**Single-stranded-DNA-specific exonuclease RecJ (recJ), Escherichia coli [P21893]**

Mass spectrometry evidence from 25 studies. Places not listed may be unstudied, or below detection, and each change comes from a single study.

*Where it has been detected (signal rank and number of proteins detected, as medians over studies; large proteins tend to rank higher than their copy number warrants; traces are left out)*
• cultured cells (Escherichia coli with Escherichia virus T7) | no. 880 of 2700 (1 study)
• cultured cells | no. 1200 of 2100 (20 studies, middle half 1000 to 1300)

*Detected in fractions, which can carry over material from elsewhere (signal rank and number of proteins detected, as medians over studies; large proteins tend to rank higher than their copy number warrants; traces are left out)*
• cultured cells, protein aggregates | no. 320 of 2400 (1 study)

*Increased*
• Escherichia coli W3110 Δrha cells carrying a rhamnose-inducible expression vector, grown in LB | periplasmic hGH production (PhoA signal peptide) vs empty vector | quantified only in PhoA-hGH (n=3)
• Escherichia coli ATCC 25922 grown to early stationary phase in Mueller-Hinton broth | nitroxoline-resistant mutant M7 vs wild type | 1.6× (n=4)

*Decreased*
• Escherichia coli K-12 cells | editing-deficient IleRS vs wild-type IleRS, both with clpB deletion and valine added | 1.7× (n=4)
• Escherichia coli K-12 cells | editing-deficient IleRS vs wild-type IleRS, both with clpB deletion and norvaline added | 1.7× (n=4)
• Escherichia coli K-12 cells | valine added vs no addition, editing-deficient IleRS with clpB deletion | 1.9× (n=4)
• Escherichia coli K-12 cells | norvaline added vs no addition, editing-deficient IleRS with clpB deletion | 1.9× (n=4); this study has 2 more such comparisons
• Escherichia coli K-12 DH5α cells grown in M9LB medium | early stationary phase vs exponential phase | 1.5× (n=3)
• OOPS interphase (protein-RNA adducts) from UV-cross-linked Escherichia coli K-12 DH5α cells grown in M9LB medium | early stationary phase vs exponential phase | 1.3× (n=3)
• soluble fraction of E. coli delta metC cells grown in minimal medium to stationary phase | Resc4 expression vs natural metC expression | 2.2× (n=3)